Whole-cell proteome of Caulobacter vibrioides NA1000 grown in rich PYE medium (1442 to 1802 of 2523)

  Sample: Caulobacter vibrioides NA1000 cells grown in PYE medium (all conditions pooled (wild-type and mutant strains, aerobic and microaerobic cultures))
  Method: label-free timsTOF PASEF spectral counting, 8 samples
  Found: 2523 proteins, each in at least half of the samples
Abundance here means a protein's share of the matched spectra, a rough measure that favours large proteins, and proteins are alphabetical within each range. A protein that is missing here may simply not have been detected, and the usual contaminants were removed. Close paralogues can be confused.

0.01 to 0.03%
ald (Alanine dehydrogenase); apaG (Protein ApaG); aroA (3-phosphoshikimate 1-carboxyvinyltransferase); aroC (Chorismate synthase); aroE (Shikimate dehydrogenase (NADP(+))); atpB (ATP synthase subunit a); B7Z12_00290 (Uncharacterized protein YifB); B7Z12_00605 (Divergent polysaccharide deacetylase family protein); B7Z12_00635 (MBL fold metallo-hydrolase); B7Z12_00765 (Dienelactone hydrolase); B7Z12_01025 (DNA-directed RNA polymerase); B7Z12_01220 (DUF1318 domain-containing protein); B7Z12_01345 (Uncharacterized protein); B7Z12_01450 (Transcriptional regulator); B7Z12_01500 (Efflux transporter periplasmic adaptor subunit); B7Z12_01580 (AsnC family transcriptional regulator); B7Z12_01585 (carbonic anhydrase); B7Z12_01590 (Alpha-2-macroglobulin); B7Z12_01810 (Thioesterase); B7Z12_01835 (Cation-efflux pump); B7Z12_01925 (Fur family transcriptional regulator); B7Z12_01985 (Acylase).
B7Z12_02110 (2-dehydro-3-deoxygluconokinase); B7Z12_02205 (Ribonuclease H); B7Z12_02295 (Glutamate synthase large subunit); B7Z12_02300 (Adenosine kinase); B7Z12_02380 (TetR family transcriptional regulator); B7Z12_02475 (16S rRNA (Guanine(966)-N(2))-methyltransferase RsmD); B7Z12_02515 (DUF1353 domain-containing protein); B7Z12_02575 (3'(2'),5'-bisphosphate nucleotidase CysQ); B7Z12_02615 (Xaa-Pro dipeptidase); B7Z12_02880 (DNA (cytosine-5-)-methyltransferase); B7Z12_02910 (Glycosyl transferase); B7Z12_02945 (Succinate dehydrogenase cytochrome b556 subunit); B7Z12_03285 (Phosphohydrolase); B7Z12_03300 (Osmotically inducible protein OsmC); B7Z12_03670 (Response regulator); B7Z12_03710 (N-acetyltransferase); B7Z12_03935 (DNA mismatch repair protein MutS); B7Z12_04060 (Two-component system response regulator); B7Z12_04145 (Patatin); B7Z12_04250 (Response regulatory domain-containing protein); B7Z12_04360 (Calcineurin-like phosphoesterase domain-containing protein); B7Z12_04945 (tRNA (N(6)-L-threonylcarbamoyladenosine(37)-C(2))-methylthiotransferase MtaB).
B7Z12_05470 (TetR family transcriptional regulator); B7Z12_05705 (Nucleoside-diphosphate sugar epimerase); B7Z12_06170 (Aspartate aminotransferase family protein); B7Z12_06590 (Thiol reductant ABC exporter subunit CydD); B7Z12_07035 (Flagellar assembly protein FliX); B7Z12_07250 (Uncharacterized protein); B7Z12_07280 (Peptidase M20); B7Z12_07320 (Cell envelope biogenesis protein TolA); B7Z12_07540 (Glycine cleavage system protein T); B7Z12_07700 (Coproporphyrinogen III oxidase); B7Z12_07775 (Lactate 2-monooxygenase); B7Z12_07805 (GNAT family N-acetyltransferase); B7Z12_08385 (Flagellar motor switch protein FliM); B7Z12_08705 (DUF3089 domain-containing protein); B7Z12_08785 (Uncharacterized protein); B7Z12_08930 (Photosynthetic protein synthase I); B7Z12_08990 (Multidrug transporter AcrB); B7Z12_09000 (HIT family protein); B7Z12_09170 (Cys-tRNA(Pro)/Cys-tRNA(Cys) deacylase); B7Z12_09555 (TonB-dependent receptor); B7Z12_09605 (DNA-binding response regulator); B7Z12_09725 (TetR family transcriptional regulator).
B7Z12_09810 (Glycosyltransferase 2-like domain-containing protein); B7Z12_09865 (Amino acid-binding protein); B7Z12_09945 (Alpha-ketoglutarate permease); B7Z12_09965 (Beta/gamma crystallin 'Greek key' domain-containing protein); B7Z12_10165 (Limonene-1,2-epoxide hydrolase); B7Z12_10660 (histidine kinase); B7Z12_10705 (Peptidase T4); B7Z12_10965 (DEAD/DEAH box helicase); B7Z12_11085 (SAM-dependent methyltransferase); B7Z12_11160 (Riboflavin biosynthesis protein); B7Z12_11515 (5-oxoprolinase); B7Z12_11535 (Iron-sulfur cluster assembly accessory protein); B7Z12_12120 (Tryptophan halogenase); B7Z12_12140 (Permease); B7Z12_12360 (NUDIX hydrolase); B7Z12_12375 (Dienelactone hydrolase); B7Z12_12680 (Bifunctional protein PutA); B7Z12_12710 (Response regulator); B7Z12_12720 (HlyC/CorC family transporter); B7Z12_12760 (Mth938-like domain-containing protein); B7Z12_12805 (Regulatory protein FlaEY); B7Z12_12870 (Nucleoside triphosphate pyrophosphatase).
B7Z12_13295 (2-oxo-4-hydroxy-4-carboxy-5-ureidoimidazoline decarboxylase); B7Z12_13430 (Transcription-repair coupling factor); B7Z12_13650 (NADH:ubiquinone oxidoreductase subunit NDUFA12); B7Z12_13800 (Lipoprotein); B7Z12_14650 (Uncharacterized protein); B7Z12_14670 (Antibiotic biosynthesis monooxygenase); B7Z12_15370 (Superoxide dismutase); B7Z12_15635 (ArsR family transcriptional regulator); B7Z12_16065 (Dihydrofolate reductase); B7Z12_16335 (Peptidase M19); B7Z12_16425 (Glycerophosphoryl diester phosphodiesterase membrane domain-containing protein); B7Z12_17010 (Aminodeoxychorismate synthase component I); B7Z12_17230 (GDP-perosamine synthase); B7Z12_17595 (DUF2271 domain-containing protein); B7Z12_17810 (Nucleotidyltransferase); B7Z12_17850 (catalase peroxidase); B7Z12_17890 (DNA-directed DNA polymerase); B7Z12_18170 (ATPase); B7Z12_18185 (2Fe-2S ferredoxin); B7Z12_18260 (DNA polymerase I); B7Z12_18560 (TonB-dependent receptor); B7Z12_18640 (MBL fold metallo-hydrolase).
B7Z12_19100 (RNA helicase); B7Z12_19845 (Glutathione peroxidase); B7Z12_19945 (Pimeloyl-CoA dehydrogenase large subunit); B7Z12_20020 (ADP-heptose--LPS heptosyltransferase); B7Z12_20265 (DNA protecting protein DprA); B7Z12_20420 (Colicin V production protein); bioD (ATP-dependent dethiobiotin synthetase BioD); blaCAU-1 (Metallo-beta-lactamase); CA606_00215 (Lysozyme inhibitor LprI family protein); CA606_00345 (Uncharacterized protein); CA606_00535 (histidine kinase); CA606_00540 (DNA-binding response regulator); CA606_00595 (Outer membrane lipoprotein Blc); CA606_00610 (Uma2 family endonuclease); CA606_00655 (Cold-shock protein); CA606_00845 (Chemoreceptor zinc-binding domain-containing protein); CA606_01150 (Uncharacterized protein); CA606_01170 (HAD family hydrolase); CA606_01575 (Amidohydrolase family protein); CA606_01610 (Lipoprotein); CA606_01620 (GntR family transcriptional regulator); CA606_01890 (AtzE family amidohydrolase).
CA606_01920 (Cytochrome c domain-containing protein); CA606_02265 (Lrp/AsnC family transcriptional regulator); CA606_02565 (Thioesterase family protein); CA606_02590 (Molecular chaperone DnaJ); CA606_02615 (Glycerophosphodiester phosphodiesterase); CA606_02745 (Antibiotic biosynthesis monooxygenase); CA606_02885 (RusA family crossover junction endodeoxyribonuclease); CA606_03180 (Flagellar positioning protein PflI); CA606_03350 (Uncharacterized protein); CA606_03530 (Urate oxidase N-terminal domain-containing protein); CA606_03880 (Methane oxygenase PmoA); CA606_03890 (Glutathione S-transferase family protein); CA606_04225 (Sulfate ABC transporter ATP-binding protein); CA606_04255 (Translocation/assembly module TamB); CA606_04395 (Cytochrome C); CA606_04405 (GMC family oxidoreductase); CA606_04455 (BlaI/MecI/CopY family transcriptional regulator); CA606_04470 (HAD family hydrolase); CA606_04870 (Acetyl-CoA acetyltransferase); CA606_05095 (Nucleoside hydrolase); CA606_05480 (2-(1,2-epoxy-1,2-dihydrophenyl)acetyl-CoA isomerase); CA606_05635 (LacI family DNA-binding transcriptional regulator).
CA606_05660 (MFS transporter); CA606_05705 (tRNA-dihydrouridine synthase); CA606_05920 (Flagellin); CA606_05935 (Tetratricopeptide repeat protein); CA606_06000 (Cystine ABC transporter permease); CA606_06005 (Amino acid ABC transporter ATP-binding protein); CA606_06510 (PhoX family phosphatase); CA606_06735 (Type-4 uracil-DNA glycosylase); CA606_06775 (Class I SAM-dependent RNA methyltransferase); CA606_07435 (histidine kinase); CA606_07450 (DNA-binding response regulator); CA606_07465 (DUF2490 domain-containing protein); CA606_07475 (D-xylose 1-dehydrogenase); CA606_07740 (Stalk-specific protein X); CA606_07775 (Alpha/beta hydrolase); CA606_07885 (Cytochrome c family protein); CA606_07910 (Efflux RND transporter periplasmic adaptor subunit); CA606_08020 (histidine kinase); CA606_08035 (Stress-induced protein); CA606_08085 (LLM class flavin-dependent oxidoreductase); CA606_08110 (Epimerase); CA606_08130 (Diacylglycerol kinase).
CA606_08210 (M1 family peptidase); CA606_08245 (TonB-dependent receptor); CA606_08260 (Amylosucrase); CA606_08305 (Sugar kinase); CA606_08315 (Polysaccharide export protein); CA606_08440 (NUDIX hydrolase); CA606_08540 (Cyclic nucleotide-binding protein); CA606_08980 (XRE family transcriptional regulator); CA606_09250 (SIMPL domain-containing protein); CA606_09445 (ABC transporter ATP-binding protein); CA606_09450 (MCE family protein); CA606_09500 (XRE family transcriptional regulator); CA606_09690 (Methylmalonyl-CoA mutase); CA606_09705 (DUF4112 domain-containing protein); CA606_09720 (Glutathione S-transferase family protein); CA606_09770 (Cytochrome P450); CA606_09810 (histidine kinase); CA606_09825 (NADP-dependent oxidoreductase domain-containing protein); CA606_09910 (DUF2939 domain-containing protein); CA606_10135 (SDR family NAD(P)-dependent oxidoreductase); CA606_10410 (Tryptophan 7-halogenase); CA606_10855 (Efflux RND transporter periplasmic adaptor subunit).
CA606_10890 (MBL fold metallo-hydrolase); CA606_10935 (Organic hydroperoxide resistance protein); CA606_11170 (MOSC domain-containing protein); CA606_11375 (ABC-2 type transport system permease protein); CA606_11505 (Cytokinin riboside 5'-monophosphate phosphoribohydrolase); CA606_11595 ((R)-hydratase); CA606_11705 (Uncharacterized protein); CA606_11730 (Phytase-like domain-containing protein); CA606_11875 (2-hydroxychromene-2-carboxylate isomerase); CA606_11925 (ABC transporter permease); CA606_12325 (Cupin); CA606_12855 (TspO protein); CA606_12970 (Serine protease); CA606_13015 (DUF1465 domain-containing protein); CA606_13180 (histidine kinase); CA606_13245 (DUF3606 domain-containing protein); CA606_13315 (CCA tRNA nucleotidyltransferase); CA606_13395 (Acetolactate synthase large subunit); CA606_13845 (Glutathione S-transferase); CA606_13960 (Sulfate ABC transporter substrate-binding protein); CA606_14080 (Uncharacterized protein); CA606_14160 (D-xylose 1-dehydrogenase).
CA606_14335 (Glycosyltransferase family 39 protein); CA606_14355 (Potassium transporter); CA606_14365 (Fatty acid desaturase); CA606_14700 (Serine protease); CA606_14785 (S-adenosylmethionine-dependent methyltransferase); CA606_14950 (AI-2E family transporter); CA606_15115 (GNAT family N-acetyltransferase); CA606_15240 (Ribonuclease T); CA606_15270 (C-type lysozyme inhibitor domain-containing protein); CA606_15275 ((2Fe-2S)-binding protein); CA606_15505 (Preprotein translocase subunit Tim44); CA606_15755 (ABC transporter permease); CA606_16190 (DegT/DnrJ/EryC1/StrS aminotransferase family protein); CA606_16575 (GDP-mannose pyrophosphatase); CA606_16840 (SWIM-type domain-containing protein); CA606_16875 (RNA polymerase subunit sigma-70); CA606_17075 (Peptidase M24); CA606_17120 (Aldo/keto reductase); CA606_17410 (D-xylose 1-dehydrogenase); CA606_17555 (Transmembrane protein (PGPGW)); CA606_17675 (Chemotaxis protein CheW); CA606_17850 (Glycosyltransferase family 39 protein).
CA606_17975 (TetR family transcriptional regulator); CA606_18620 (histidine kinase); CA606_18665 (Hybrid sensor histidine kinase/response regulator); CA606_18760 (GntR family transcriptional regulator); CA606_18765 (Aldehyde dehydrogenase); CA606_18965 (Threonine/serine dehydratase); CA606_19025 (Threonine aldolase); CA606_19090 (Enoyl-CoA hydratase/isomerase family protein); CA606_19170 (aspartate transaminase); CA606_19195 (N-formylglutamate amidohydrolase); CA606_19245 (Transcriptional regulator); CA606_19285 (ABC transporter ATP-binding protein); CA606_19600 (TetR/AcrR family transcriptional regulator); ccoS (Cbb3-type cytochrome oxidase assembly protein CcoS); cheD (Probable chemoreceptor glutamine deamidase CheD); coaBC (Coenzyme A biosynthesis bifunctional protein CoaBC); coaX (Type III pantothenate kinase); cysH (Adenosine 5'-phosphosulfate reductase); divB (Probable peptidoglycan glycosyltransferase FtsW); dusA (tRNA-dihydrouridine(20/20a) synthase); flaN (Flagellar hook-associated protein 1); folP (Dihydropteroate synthase).
ftsQ (Cell division protein FtsQ); gcvH (Glycine cleavage system H protein); gspD (Type II secretion system protein GspD); hisC (Histidinol-phosphate aminotransferase); hisE (Phosphoribosyl-ATP pyrophosphatase); ispE (4-diphosphocytidyl-2-C-methyl-D-erythritol kinase); lptG (LPS export ABC transporter permease LptG); maf (dTTP/UTP pyrophosphatase); mnmC (tRNA 5-methylaminomethyl-2-thiouridine biosynthesis bifunctional protein MnmC); motA (Flagellar motor stator protein MotA); mraY (Phospho-N-acetylmuramoyl-pentapeptide-transferase); mraZ (Transcriptional regulator MraZ); mscL (Large-conductance mechanosensitive channel); mviN (Probable lipid II flippase MurJ); nth (Endonuclease III); panB (3-methyl-2-oxobutanoate hydroxymethyltransferase); panD (Aspartate 1-decarboxylase); pdxA (4-hydroxythreonine-4-phosphate dehydrogenase); pgl (6-phosphogluconolactonase); ptsN (PTS IIA-like nitrogen-regulatory protein PtsN); purN (Phosphoribosylglycinamide formyltransferase); Q6AX03 (WbqL).
queA (S-adenosylmethionine:tRNA ribosyltransferase-isomerase); rimM (Ribosome maturation factor RimM); rlmH (Ribosomal RNA large subunit methyltransferase H); rpmJ (Large ribosomal subunit protein bL36); rppH (RNA pyrophosphohydrolase); scpB (SMC-Scp complex subunit ScpB); smpB (SsrA-binding protein); tacA (DNA-binding transcriptional regulator NtrC); tadB (TadB); tmk (Thymidylate kinase); trmD (tRNA (guanine-N(1)-)-methyltransferase); trxA (Thioredoxin); ubiX (Flavin prenyltransferase UbiX); ybgC (Tol-pal system-associated acyl-CoA thioesterase).

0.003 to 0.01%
B7Z12_00445 (PadR family transcriptional regulator); B7Z12_01300 (Glycosyltransferase); B7Z12_01465 (Polyhydroxyalkanoic acid system protein); B7Z12_03315 (Transporter); B7Z12_03320 (Cell shape determination protein CcmA); B7Z12_03865 (RNA polymerase sigma-54 factor); B7Z12_04805 (Protein RecA); B7Z12_05160 ((R)-hydratase); B7Z12_05215 (LysR family transcriptional regulator).
B7Z12_06685 (Quercetin 2,3-dioxygenase); B7Z12_06935 (Aldo/keto reductase); B7Z12_07060 (Response regulatory domain-containing protein); B7Z12_08980 (Copper resistance protein CopB); B7Z12_09135 (Formimidoylglutamate deiminase); B7Z12_09635 (Molecular chaperone DjlA); B7Z12_09940 (DUF599 domain-containing protein); B7Z12_10185 (Phosphoglycolate phosphatase); B7Z12_10350 (Murein L,D-transpeptidase).
B7Z12_12180 (Ferredoxin); B7Z12_12800 (UDP-4-amino-4, 6-dideoxy-N-acetyl-beta-L-altrosamine N-acetyltransferase); B7Z12_14705 (MATE family efflux transporter); B7Z12_15955 (Inorganic triphosphatase); B7Z12_17285 (NAD regulator); CA606_01465 (Cytochrome c-type biogenesis protein); CA606_02750 (Pimeloyl-CoA dehydrogenase large subunit); CA606_03045 (Glutathione S-transferase family protein); CA606_03365 (Glycosyl hydrolase).
CA606_04230 (PilZ domain-containing protein); CA606_06100 (non-reducing end alpha-L-arabinofuranosidase); CA606_06800 (3-methylmercaptopropionyl-CoA ligase); CA606_06835 (Glutathione S-transferase); CA606_07860 (UPF0178 protein CA606_07860); CA606_08145 (HIT family protein); CA606_11325 (Nuclear transport factor 2 family protein); CA606_13320 (CoA pyrophosphatase); CA606_13335 (MFS transporter).
CA606_14095 (Glutathione S-transferase family protein); CA606_14415 (Long-chain fatty acid--CoA ligase); CA606_14845 (Peptidase S16); CA606_14875 (TonB-dependent receptor); CA606_15455 (DNA-directed DNA polymerase); CA606_15825 (Tellurite resistance terb); CA606_16100 (Lipoprotein); CA606_16245 (LPS export ABC transporter periplasmic protein LptC); CA606_16970 (TPM domain-containing protein).
CA606_17135 (Epimerase); CA606_18695 (Response regulator); CA606_19210 (AbgT family transporter); CA606_19310 (Chemotaxis protein CheW); CA606_19340 (NADPH:quinone oxidoreductase family protein); CA606_19850 (DNA-binding response regulator); CC0632 (Glycosyltransferase 61 catalytic domain-containing protein); ccrA (Crotonyl-CoA carboxylase/reductase); dut (Deoxyuridine 5'-triphosphate nucleotidohydrolase).
flaR (FLAR protein); fliP (Flagellar biosynthetic protein FliP); ispDF (Bifunctional enzyme IspD/IspF); miaA (tRNA dimethylallyltransferase); proC (Pyrroline-5-carboxylate reductase); rnpA (Ribonuclease P protein component); truA (tRNA pseudouridine synthase A).